Caenorhabditis elegans Tubulin-specific chaperone D (tbcd-1)

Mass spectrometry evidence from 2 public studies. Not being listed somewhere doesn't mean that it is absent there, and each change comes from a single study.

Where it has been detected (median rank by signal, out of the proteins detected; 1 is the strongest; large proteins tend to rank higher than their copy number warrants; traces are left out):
• young adult — #3100 of 5400 (1 study)
• whole animal — #3400 of 6000 (1 study)

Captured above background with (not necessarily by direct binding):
• UFD-3 TurboID pull-down vs no TurboID control — streptavidin pull-downs from Caenorhabditis elegans worms — quantified only in UFD-3 TurboID (n=3)